Title: metZ (O-succinylhomoserine sulfhydrylase) in Pseudomonas aeruginosa

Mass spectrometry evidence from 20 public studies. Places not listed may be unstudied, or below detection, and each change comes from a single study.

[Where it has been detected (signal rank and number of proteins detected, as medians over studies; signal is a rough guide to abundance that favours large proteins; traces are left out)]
• pellicle biofilm — no. 110 of 1800 (1 study)
• cultured cells (Pseudomonas aeruginosa with Pseudomonas phage WCHPA-P1) — no. 290 of 3400 (1 study)
• cultured cells (Pseudomonas aeruginosa with Pseudomonas phage phiKZ) — no. 390 of 3000 (2 studies, 340 to 430)
• cultured cells — no. 560 of 2800 (15 studies, middle half 480 to 610)
• intracellular in epithelial cells (Pseudomonas aeruginosa with Homo sapiens) — no. 1300 of 4200 (1 study)

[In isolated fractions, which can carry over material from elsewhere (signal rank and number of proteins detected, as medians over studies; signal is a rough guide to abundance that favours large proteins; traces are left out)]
• cultured cells, soluble fraction — no. 600 of 2200 (1 study)
• cultured cells, membranes — no. 1000 of 3600 (1 study)

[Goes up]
• nutrient-replete growth vs 48 h nitrogen starvation — Pseudomonas aeruginosa UCBPP-PA14 cells in MOPS minimal medium — 1.5x (n=4)

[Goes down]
• carbenicillin (4 h) vs untreated 4 h control — Pseudomonas aeruginosa clinical isolate LESB58 grown in cation-adjusted Mueller-Hinton broth — 1.5x (n=4)

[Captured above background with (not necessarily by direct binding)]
• heme probe IW02 vs DMSO — probe-labelled, biotin-enriched proteins from Pseudomonas aeruginosa PAO1 cells — 2.5x (n=4)